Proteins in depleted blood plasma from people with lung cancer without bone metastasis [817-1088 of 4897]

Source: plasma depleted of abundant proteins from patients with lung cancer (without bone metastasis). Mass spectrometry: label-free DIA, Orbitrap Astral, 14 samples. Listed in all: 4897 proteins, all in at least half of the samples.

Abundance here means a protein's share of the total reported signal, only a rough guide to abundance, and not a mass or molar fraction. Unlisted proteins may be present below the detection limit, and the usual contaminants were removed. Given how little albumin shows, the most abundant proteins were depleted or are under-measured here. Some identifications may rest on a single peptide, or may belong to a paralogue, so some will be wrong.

rank	gene	name	amount (%)
817	C7	Complement component C7	0.015
818	DLD	Dihydrolipoyl dehydrogenase, mitochondrial	0.015
819	CCT6A	T-complex protein 1 subunit zeta	0.015
820	WASF2	Actin-binding protein WASF2	0.015
821	DYNLL2	Dynein light chain 2, cytoplasmic	0.015
822	COMT	Catechol O-methyltransferase	0.015
823	CTSD	Cathepsin D	0.015
824	PLA2G2A	Phospholipase A2, membrane associated	0.015
825	F2RL3	Proteinase-activated receptor 4	0.015
826	AHCYL2	Adenosylhomocysteinase 3	0.015
827	ASPN	Asporin	0.015
828	KIAA0513	Uncharacterized protein KIAA0513	0.015
829	MACF1	Microtubule-actin cross-linking factor 1, isoforms 1/2/3/4/5	0.015
830	DNM2	Dynamin-2	0.014
831	C6	Complement component C6	0.014
832	GPLD1	Phosphatidylinositol-glycan-specific phospholipase D	0.014
833	HTRA1	Serine protease HTRA1	0.014
834	SNCA	Alpha-synuclein	0.014
835	HMGCL	Hydroxymethylglutaryl-CoA lyase, mitochondrial	0.014
836	ATAD3A	ATPase family AAA domain-containing protein 3A	0.014
837	STAT5B	Signal transducer and activator of transcription 5B	0.014
838	ETNK2	Ethanolamine kinase 2	0.014
839	CST3	Cystatin-C	0.014
840	RAP1GAP2	Rap1 GTPase-activating protein 2	0.014
841	NDUFA9	NADH dehydrogenase [ubiquinone] 1 alpha subcomplex subunit 9, mitochondrial	0.014
842	SLFN14	Protein SLFN14	0.014
843	FASN	Fatty acid synthase	0.014
844	ICAM2	Intercellular adhesion molecule 2	0.014
845	UBXN1	UBX domain-containing protein 1	0.014
846	MTHFD1	C-1-tetrahydrofolate synthase, cytoplasmic	0.014
847	SEC22B	Vesicle-trafficking protein SEC22b	0.014
848	BLMH	Bleomycin hydrolase	0.014
849	SLC25A24	Mitochondrial adenyl nucleotide antiporter SLC25A24	0.014
850	MVP	Major vault protein	0.014
851	LGALS1	Galectin-1	0.014
852	DYNLL1	Dynein light chain 1, cytoplasmic	0.014
853	PZP	Pregnancy zone protein	0.014
854	AP2A1	AP-2 complex subunit alpha-1	0.014
855	GATD3	Glutamine amidotransferase-like class 1 domain-containing protein 3, mitochondrial	0.014
856	YWHAG	14-3-3 protein gamma	0.014
857	NLRX1	NLR family member X1	0.014
858	TMT1A	Thiol S-methyltransferase TMT1A	0.014
859	UBE2V1	Ubiquitin-conjugating enzyme E2 variant 1	0.014
860	CA2	Carbonic anhydrase 2	0.014
861	DAD1	Dolichyl-diphosphooligosaccharide--protein glycosyltransferase subunit DAD1	0.014
862	LARS1	Leucine--tRNA ligase, cytoplasmic	0.014
863	NDUFS4	NADH dehydrogenase [ubiquinone] iron-sulfur protein 4, mitochondrial	0.014
864	CNST	Consortin	0.014
865	PCBP2	Poly(rC)-binding protein 2	0.014
866	GSPT1	Eukaryotic peptide chain release factor GTP-binding subunit ERF3A	0.014
867	MTCH2	Mitochondrial carrier homolog 2	0.014
868	MAGED2	Melanoma-associated antigen D2	0.014
869	LIMA1	LIM domain and actin-binding protein 1	0.014
870	PDCD10	Programmed cell death protein 10	0.013
871	SERPINA10	Protein Z-dependent protease inhibitor	0.013
872	CXCL12	Stromal cell-derived factor 1	0.013
873	CAMK1	Calcium/calmodulin-dependent protein kinase type 1	0.013
874	GK	Glycerol kinase	0.013
875	F13B	Coagulation factor XIII B chain	0.013
876	MOB3A	MOB kinase activator 3A	0.013
877	PSME1	Proteasome activator complex subunit 1	0.013
878	PRKCD	Protein kinase C delta type	0.013
879	NCK1	SH2/SH3 adapter protein NCK1	0.013
880	RAB2A	Ras-related protein Rab-2A	0.013
881	ABCC4	ATP-binding cassette sub-family C member 4	0.013
882	HSPG2	Basement membrane-specific heparan sulfate proteoglycan core protein	0.013
883	USP17L5/USP17L15/USP17L10/…	Ubiquitin carboxyl-terminal hydrolase 17-like protein 5	0.013
884	PREX1	Phosphatidylinositol 3,4,5-trisphosphate-dependent Rac exchanger 1 protein	0.013
885	TGOLN2	Trans-Golgi network integral membrane protein 2	0.013
886	TPM2	Tropomyosin beta chain	0.013
887	DARS2	Aspartate--tRNA ligase, mitochondrial	0.013
888	EIF2S3	Eukaryotic translation initiation factor 2 subunit 3	0.013
889	RHOF	Rho-related GTP-binding protein RhoF	0.013
890	UQCRQ	Cytochrome b-c1 complex subunit 8	0.013
891	ERP44	Endoplasmic reticulum resident protein 44	0.013
892	DNASE1L1	Deoxyribonuclease-1-like 1	0.013
893	PAICS	Bifunctional phosphoribosylaminoimidazole carboxylase/phosphoribosylaminoimidazole succinocarboxamide synthetase	0.013
894	DAAM1	Disheveled-associated activator of morphogenesis 1	0.013
895	RIPK1	Receptor-interacting serine/threonine-protein kinase 1	0.013
896	ATP6V0A1	V-type proton ATPase 116 kDa subunit a 1	0.013
897	IGHV3-64D	Immunoglobulin heavy variable 3-64D	0.013
898	ELOC	Elongin-C	0.013
899	DCN	Decorin	0.013
900	KIF5B	Kinesin-1 heavy chain	0.013
901	IGKV1-39/IGKV1D-39	Immunoglobulin kappa variable 1-39	0.013
902	RAB38	Ras-related protein Rab-38	0.013
903	SNAP23	Synaptosomal-associated protein 23	0.013
904	BANF1	Barrier-to-autointegration factor	0.013
905	RGS18	Regulator of G-protein signaling 18	0.013
906	SDHD	Succinate dehydrogenase [ubiquinone] cytochrome b small subunit, mitochondrial	0.013
907	REEP5	Receptor expression-enhancing protein 5	0.013
908	CD46	Membrane cofactor protein	0.013
909	SEC63	Translocation protein SEC63 homolog	0.013
910	FLII	Protein flightless-1 homolog	0.013
911	IGHV3-49	Immunoglobulin heavy variable 3-49	0.013
912	NDUFS6	NADH dehydrogenase [ubiquinone] iron-sulfur protein 6, mitochondrial	0.013
913	ARL8A	ADP-ribosylation factor-like protein 8A	0.013
914	SLIT1	Slit homolog 1 protein	0.013
915	C1QTNF3	Complement C1q tumor necrosis factor-related protein 3	0.013
916	OBSCN	Obscurin	0.013
917	PSMC1	26S proteasome regulatory subunit 4	0.013
918	DYNC1H1	Cytoplasmic dynein 1 heavy chain 1	0.012
919	IGHV2-26	Immunoglobulin heavy variable 2-26	0.012
920	PDGFB	Platelet-derived growth factor subunit B	0.012
921	AP2B1	AP-2 complex subunit beta	0.012
922	DCTN1	Dynactin subunit 1	0.012
923	ANXA7	Annexin A7	0.012
924	PTK2	Focal adhesion kinase 1	0.012
925	ARHGAP1	Rho GTPase-activating protein 1	0.012
926	ASAH1	Acid ceramidase	0.012
927	AHCY	Adenosylhomocysteinase	0.012
928	MT-CYB	Cytochrome b	0.012
929	MOB4	MOB-like protein phocein	0.012
930	SERPINH1	Serpin H1	0.012
931	RAB3GAP2	Rab3 GTPase-activating protein non-catalytic subunit	0.012
932	PLXDC2	Plexin domain-containing protein 2	0.012
933	HIBCH	3-hydroxyisobutyryl-CoA hydrolase, mitochondrial	0.012
934	SAMM50	Sorting and assembly machinery component 50 homolog	0.012
935	TCP1	T-complex protein 1 subunit alpha	0.012
936	KPNB1	Importin subunit beta-1	0.012
937	AP2S1	AP-2 complex subunit sigma	0.012
938	SLC25A20	Mitochondrial carnitine/acylcarnitine carrier protein	0.012
939	YARS1	Tyrosine--tRNA ligase, cytoplasmic	0.012
940	RNH1	Ribonuclease inhibitor	0.012
941	TRIP10	Cdc42-interacting protein 4	0.012
942	CYB5B	Cytochrome b5 type B	0.012
943	PDIA4	Protein disulfide-isomerase A4	0.012
944	PGAM1	Phosphoglycerate mutase 1	0.012
945	CNP	2',3'-cyclic-nucleotide 3'-phosphodiesterase	0.012
946	TM9SF4	Transmembrane 9 superfamily member 4	0.012
947	ARRB1	Beta-arrestin-1	0.012
948	FN3K	Fructosamine-3-kinase	0.012
949	IGHV5-51	Immunoglobulin heavy variable 5-51	0.012
950	SYNCRIP	Heterogeneous nuclear ribonucleoprotein Q	0.012
951	SYK	Tyrosine-protein kinase SYK	0.012
952	IPO7	Importin-7	0.012
953	IGHV4-28	Immunoglobulin heavy variable 4-28	0.012
954	SMIM1	Small integral membrane protein 1	0.012
955	SARS2	Serine--tRNA ligase, mitochondrial	0.012
956	EEF1B2	Elongation factor 1-beta	0.012
957	DOK2	Docking protein 2	0.012
958	ACP1	Low molecular weight phosphotyrosine protein phosphatase	0.012
959	PCMT1	Protein-L-isoaspartate(D-aspartate) O-methyltransferase	0.012
960	MANF	Mesencephalic astrocyte-derived neurotrophic factor	0.012
961	COTL1	Coactosin-like protein	0.012
962	RPL12	Large ribosomal subunit protein uL11	0.012
963	FRMD4B	FERM domain-containing protein 4B	0.012
964	AP3B1	AP-3 complex subunit beta-1	0.012
965	KRAS	GTPase KRas	0.012
966	IGLV3-10	Immunoglobulin lambda variable 3-10	0.012
967	C8G	Complement component C8 gamma chain	0.012
968	LHFPL2	LHFPL tetraspan subfamily member 2 protein	0.012
969	APPL2	DCC-interacting protein 13-beta	0.012
970	AK2	Adenylate kinase 2, mitochondrial	0.012
971	PSMC4	26S proteasome regulatory subunit 6B	0.012
972	ARF6	ADP-ribosylation factor 6	0.011
973	LAMTOR1	Ragulator complex protein LAMTOR1	0.011
974	FCGR2A	Low affinity immunoglobulin gamma Fc region receptor II-a	0.011
975	NAPA	Alpha-soluble NSF attachment protein	0.011
976	TAP1	Antigen peptide transporter 1	0.011
977	NDUFS3	NADH dehydrogenase [ubiquinone] iron-sulfur protein 3, mitochondrial	0.011
978	DCTN2	Dynactin subunit 2	0.011
979	CCN5	CCN family member 5	0.011
980	SLC44A2	Choline transporter-like protein 2	0.011
981	PSMC3	26S proteasome regulatory subunit 6A	0.011
982	ATL1	Atlastin-1	0.011
983	MVD	Diphosphomevalonate decarboxylase	0.011
984	PDGFA	Platelet-derived growth factor subunit A	0.011
985	CRIP1	Cysteine-rich protein 1	0.011
986	TMPRSS6	Transmembrane protease serine 6	0.011
987	STK10	Serine/threonine-protein kinase 10	0.011
988	PRUNE1	Exopolyphosphatase PRUNE1	0.011
989	STIP1	Stress-induced-phosphoprotein 1	0.011
990	STEAP3	Metalloreductase STEAP3	0.011
991	G3BP1	Ras GTPase-activating protein-binding protein 1	0.011
992	TBC1D15	TBC1 domain family member 15	0.011
993	CIRBP	Cold-inducible RNA-binding protein	0.011
994	SCP2	Sterol carrier protein 2	0.011
995	RAB18	Ras-related protein Rab-18	0.011
996	UGGT1	UDP-glucose:glycoprotein glucosyltransferase 1	0.011
997	RTN1	Reticulon-1	0.011
998	STX8	Syntaxin-8	0.011
999	AP2M1	AP-2 complex subunit mu	0.011
1000	ACSS1	Acetyl-coenzyme A synthetase 2-like, mitochondrial	0.011
1001	PLEKHF1	Pleckstrin homology domain-containing family F member 1	0.011
1002	PABPC1	Polyadenylate-binding protein 1	0.011
1003	SCRN3	Secernin-3	0.011
1004	ETHE1	Persulfide dioxygenase ETHE1, mitochondrial	0.011
1005	TMEM109	Voltage-gated monoatomic cation channel TMEM109	0.011
1006	MYO1C	Unconventional myosin-Ic	0.011
1007	MAOA	Amine oxidase [flavin-containing] A	0.011
1008	SHMT2	Serine hydroxymethyltransferase, mitochondrial	0.011
1009	PIP4P2	Type 2 phosphatidylinositol 4,5-bisphosphate 4-phosphatase	0.011
1010	SERPINA6	Corticosteroid-binding globulin	0.011
1011	FYN	Tyrosine-protein kinase Fyn	0.011
1012	PPP6C	Serine/threonine-protein phosphatase 6 catalytic subunit	0.011
1013	TMED2	Transmembrane emp24 domain-containing protein 2	0.011
1014	TPST2	Protein-tyrosine sulfotransferase 2	0.011
1015	SPTB	Spectrin beta chain, erythrocytic	0.011
1016	ERGIC1	Endoplasmic reticulum-Golgi intermediate compartment protein 1	0.011
1017	STK4	Serine/threonine-protein kinase 4	0.011
1018	DBNL	Drebrin-like protein	0.011
1019	LAMP2	Lysosome-associated membrane glycoprotein 2	0.011
1020	SEC14L5	SEC14-like protein 5	0.011
1021	IER3IP1	Immediate early response 3-interacting protein 1	0.011
1022	HLA-H	Putative HLA class I histocompatibility antigen, alpha chain H	0.011
1023	LETM1	Mitochondrial proton/calcium exchanger protein	0.011
1024	AGPAT1	1-acyl-sn-glycerol-3-phosphate acyltransferase alpha	0.011
1025	MT-ATP8	ATP synthase F(0) complex subunit 8	0.011
1026	NDUFS1	NADH-ubiquinone oxidoreductase 75 kDa subunit, mitochondrial	0.011
1027	DNAJB1	DnaJ homolog subfamily B member 1	0.011
1028	PPID	Peptidyl-prolyl cis-trans isomerase D	0.011
1029	GSR	Glutathione reductase, mitochondrial	0.011
1030	GNB2	Guanine nucleotide-binding protein G(I)/G(S)/G(T) subunit beta-2	0.011
1031	IVD	Isovaleryl-CoA dehydrogenase, mitochondrial	0.011
1032	SERPINF1	Pigment epithelium-derived factor	0.011
1033	EPS15	Epidermal growth factor receptor substrate 15	0.011
1034	ADCY6	Adenylate cyclase type 6	0.011
1035	ARL1	ADP-ribosylation factor-like protein 1	0.011
1036	VPS4A	Vacuolar protein sorting-associated protein 4A	0.011
1037	AKR7A2	Aflatoxin B1 aldehyde reductase member 2	0.011
1038	AP1G1	AP-1 complex subunit gamma-1	0.011
1039	IDH1	Isocitrate dehydrogenase [NADP] cytoplasmic	0.011
1040	ATP1B3	Sodium/potassium-transporting ATPase subunit beta-3	0.011
1041	VAV1	Proto-oncogene vav	0.011
1042	MYCT1	Myc target protein 1	0.011
1043	PRKG1	cGMP-dependent protein kinase 1	0.011
1044	NDUFS5	NADH dehydrogenase [ubiquinone] iron-sulfur protein 5	0.011
1045	SLC9A1	Sodium/hydrogen exchanger 1	0.01
1046	NDUFV1	NADH dehydrogenase [ubiquinone] flavoprotein 1, mitochondrial	0.01
1047	NACA	Nascent polypeptide-associated complex subunit alpha, muscle-specific form	0.01
1048	IDH3A	Isocitrate dehydrogenase [NAD] subunit alpha, mitochondrial	0.01
1049	PURA	Transcriptional activator protein Pur-alpha	0.01
1050	STK39	STE20/SPS1-related proline-alanine-rich protein kinase	0.01
1051	RRAS	Ras-related protein R-Ras	0.01
1052	AP1B1	AP-1 complex subunit beta-1	0.01
1053	GRB2	Growth factor receptor-bound protein 2	0.01
1054	QSOX1	Sulfhydryl oxidase 1	0.01
1055	DCXR	L-xylulose reductase	0.01
1056	TMED5	Transmembrane emp24 domain-containing protein 5	0.01
1057	IGHV4-30-2	Immunoglobulin heavy variable 4-30-2	0.01
1058	TC2N	Tandem C2 domains nuclear protein	0.01
1059	CD55	Complement decay-accelerating factor	0.01
1060	SSR4	Translocon-associated protein subunit delta	0.01
1061	CD40LG	CD40 ligand	0.01
1062	ECE1	Endothelin-converting enzyme 1	0.01
1063	PSTPIP1	Proline-serine-threonine phosphatase-interacting protein 1	0.01
1064	OGDH	2-oxoglutarate dehydrogenase complex component E1	0.01
1065	LRRFIP2	Leucine-rich repeat flightless-interacting protein 2	0.01
1066	SLC25A15	Mitochondrial ornithine transporter 1	0.01
1067	RAB30	Ras-related protein Rab-30	0.01
1068	TOLLIP	Toll-interacting protein	0.01
1069	PA2G4	Proliferation-associated protein 2G4	0.01
1070	PLEKHF2	Pleckstrin homology domain-containing family F member 2	0.01
1071	CRELD1	Protein disulfide isomerase CRELD1	0.01
1072	ACADSB	Short/branched chain specific acyl-CoA dehydrogenase, mitochondrial	0.01
1073	VAMP7	Vesicle-associated membrane protein 7	0.01
1074	ARHGDIA	Rho GDP-dissociation inhibitor 1	0.01
1075	SHBG	Sex hormone-binding globulin	0.01
1076	STAT3	Signal transducer and activator of transcription 3	0.01
1077	PTPN6	Tyrosine-protein phosphatase non-receptor type 6	0.01
1078	ACOT9	Acyl-coenzyme A thioesterase 9, mitochondrial	0.01
1079	PSMC5	26S proteasome regulatory subunit 8	0.01
1080	NDUFA13	NADH dehydrogenase [ubiquinone] 1 alpha subcomplex subunit 13	0.01
1081	PCYOX1	Prenylcysteine oxidase 1	0.01
1082	SLC4A5	Electrogenic sodium bicarbonate cotransporter 4	0.01
1083	PPL	Periplakin	0.0099
1084	SPTAN1	Spectrin alpha chain, non-erythrocytic 1	0.0099
1085	IGHV3-15	Immunoglobulin heavy variable 3-15	0.0099
1086	SERPINB9	Serpin B9	0.0099
1087	TXNDC5	Thioredoxin domain-containing protein 5	0.0099
1088	ALDH6A1	Methylmalonate-semialdehyde/malonate-semialdehyde dehydrogenase [acylating], mitochondrial	0.0099